**TOC159 Translocase of chloroplast 159, chloroplastic in Arabidopsis thaliana**

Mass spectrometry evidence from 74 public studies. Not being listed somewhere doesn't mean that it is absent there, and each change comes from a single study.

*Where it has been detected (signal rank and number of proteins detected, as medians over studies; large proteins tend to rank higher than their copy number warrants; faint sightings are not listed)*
- leaf epidermis	rank 190 of 3700 (1 study)
- leaf epidermis (Arabidopsis thaliana with Fusarium graminearum)	rank 220 of 3600 (1 study)
- embryo	rank 310 of 1900 (1 study)
- seedling	rank 660 of 3900 (20 studies, middle half 350 to 1100)
- shoot	rank 860 of 4400 (5 studies, 420 to 1500)
- leaf	rank 670 of 2600 (14 studies, middle half 410 to 1100)
- rosette	rank 780 of 2500 (5 studies, 350 to 1500)
- whole plant	rank 1300 of 4600 (5 studies, 590 to 2200)
- seed	rank 2100 of 7800 (1 study)
- mature pollen	rank 1500 of 3700 (1 study)
- root	rank 1900 of 6600 (5 studies, 830 to 3100)
- seedling (Arabidopsis thaliana with Actinacidiphila cocklensis)	rank 1200 of 2400 (1 study)
- seedling (Arabidopsis thaliana with Actinacidiphila bryophytorum)	rank 1200 of 2400 (1 study)
- cultured cells	rank 1800 of 3500 (3 studies, 400 to 2600)
- dry seed	rank 1600 of 2800 (1 study)
- cell suspension culture	rank 2800 of 4800 (1 study)

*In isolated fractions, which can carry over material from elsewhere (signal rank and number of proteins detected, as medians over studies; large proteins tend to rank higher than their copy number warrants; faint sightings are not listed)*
- leaf, chloroplasts	rank 55 of 1400 (1 study)
- leaf, Golgi apparatus	rank 54 of 730 (1 study)
- inflorescence, nuclei-enriched extract	rank 130 of 3200 (1 study)
- root, plasma membrane	rank 180 of 4800 (1 study)
- seedling, heat-stable proteome	rank 120 of 650 (1 study)
- leaf nuclei, nuclear extract	rank 220 of 1600 (1 study)
- germinating seed, heat-stable proteome	rank 140 of 490 (1 study)
- leaf, membranes	rank 360 of 2000 (2 studies, 84 to 640)
- chloroplasts	rank 520 of 3700 (1 study)
- seed, polysomes	rank 720 of 5300 (1 study)
- leaf, cell wall	rank 500 of 2300 (1 study)
- shoot, thylakoids	rank 560 of 2600 (1 study)
- leaf, thylakoid membranes	rank 520 of 2000 (1 study)
- cultured cells, clathrin-coated vesicles	rank 980 of 3400 (1 study)
- seed, monosomes	rank 1700 of 6300 (1 study)

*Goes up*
- pNHP1 line vs wild type — leaves of 28-day-old Arabidopsis thaliana plants — 1.6× (n=3)
- 72 h vs 48 h after imbibition — seeds of Arabidopsis thaliana Col-0 — 5.3× (n=3)
- 24 h white light vs 0 h (etiolated) — whole seedlings of Arabidopsis thaliana Col-0 grown 3 days in the dark — 1.9× (n=3)
- 72 h white light vs 0 h (etiolated) — whole seedlings of Arabidopsis thaliana Col-0 grown 3 days in the dark — 2.7× (n=3)
- 96 h white light vs 0 h (etiolated) — whole seedlings of Arabidopsis thaliana Col-0 grown 3 days in the dark — 2.9× (n=3)
- bpg2-2 mutant vs wild type — 3-day-old Arabidopsis thaliana seedlings — 1.6× (n=3)
- 48 h phosphate resupply vs continued phosphate starvation — shoots of Arabidopsis thaliana seedlings — 2× (n=4)

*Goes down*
- 8 h high light vs normal light — leaves of 5-week-old Arabidopsis thaliana Col-0 plants — 1.5× (n=4)
- Cvi-0 vs Col-0, imbibed seeds, polysomal fraction — seeds of Arabidopsis thaliana accession Cvi-0 vs seeds of Arabidopsis thaliana accession Col-0 — 1.9× (n=3)
- lincomycin vs untreated, in Col-0 — 6-day-old Arabidopsis thaliana Col-0 seedlings — 1.8× (n=3)
- lincomycin vs untreated, in gun1-102 mutant — 6-day-old Arabidopsis thaliana gun1-102 mutant seedlings — 1.9× (n=3)
- carbon starvation vs control with carbon — Arabidopsis thaliana Col-0 plants — 2.3× (n=4)
- nitrogen starvation vs control with nitrogen — Arabidopsis thaliana Col-0 plants — 2× (n=4)
- carbon starvation vs control with carbon, in atg5 knockout — Arabidopsis thaliana plants — 3.5× (n=4)
- nitrogen starvation vs control with nitrogen, in atg5 knockout — Arabidopsis thaliana plants — 2.2× (n=4); this study has 4 more such comparisons

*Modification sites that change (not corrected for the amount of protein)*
- K338 ubiquitination (K-ε-GG) (O81283): dexamethasone (10 µM, 6 h, VND7 induction) vs mock, in VND7-VP16-GR line — 10-day-old Arabidopsis thaliana seedlings — quantified only in VND7 mock (n=4)
- S671 phosphorylation (O81283): phosphite vs phosphate-starved — Arabidopsis thaliana suspension cell cultures — 5.3× higher (n=3)